## Rattus norvegicus Hepacam (Hepatic and glial cell adhesion molecule)

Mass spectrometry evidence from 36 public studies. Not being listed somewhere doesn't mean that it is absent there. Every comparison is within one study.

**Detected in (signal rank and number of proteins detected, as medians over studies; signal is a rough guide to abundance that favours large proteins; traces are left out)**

  cerebellar white matter — no. 260 of 4900 (1 study)
  cerebellum molecular layer — no. 310 of 5100 (1 study)
  spinal dorsal horn — no. 360 of 1700 (1 study)
  brain — no. 580 of 3600 (4 studies, 280 to 1100)
  ependymal cells — no. 330 of 1100 (1 study)
  spinal cord — no. 870 of 6700 (2 studies, 520 to 1200)
  trigeminal ganglion — no. 810 of 4800 (1 study)
  neocortex — no. 800 of 3300 (1 study)
  cerebral cortex — no. 880 of 3900 (1 study)
  hippocampus — no. 960 of 4200 (10 studies, middle half 730 to 1200)
  nucleus accumbens — no. 1400 of 5900 (2 studies, 860 to 1900)
  medial amygdala — no. 1500 of 4500 (1 study)
  medial prefrontal cortex — no. 1600 of 4500 (1 study)
  cochlea — no. 1100 of 2000 (1 study)
  oligodendrocyte precursor cells — no. 1600 of 3400 (1 study)
  frontal cortex — no. 2100 of 5800 (2 studies, 1100 to 3000)
  neurointermediate lobe of pituitary — no. 3200 of 7400 (2 studies, 3100 to 3300)
  Sertoli cells — no. 2700 of 4400 (1 study)
  cortical neurons — no. 2800 of 4700 (1 study)

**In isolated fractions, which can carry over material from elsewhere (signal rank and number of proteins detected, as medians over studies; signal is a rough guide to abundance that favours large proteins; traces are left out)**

  cortical neurons, cell surface — no. 14 of 830 (1 study)
  striatum, membranes — no. 440 of 2400 (1 study)
  hippocampus, synaptosomes — no. 530 of 2100 (1 study)
  hippocampus, synaptoneurosomes — no. 710 of 3800 (1 study)
  brain, synaptic vesicles — no. 750 of 3200 (1 study)

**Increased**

  NHE6 knockout vs wild type, in hippocampus of 8.5-month-old male rats: 1.5x (n=7)

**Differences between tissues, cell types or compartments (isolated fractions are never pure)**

  brain vs liver, in Rattus norvegicus: quantified only in brain (n=3)